== LOC100802258 tryptophan synthase, Glycine max ==

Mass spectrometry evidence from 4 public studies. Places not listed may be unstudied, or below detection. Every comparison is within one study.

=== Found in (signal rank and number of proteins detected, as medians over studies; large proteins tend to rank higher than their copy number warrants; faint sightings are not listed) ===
- leaf — rank 940 of 4500 (2 studies)
- alternative protein food — rank 2400 of 4300 (1 study)
- root — rank 3800 of 5500 (1 study)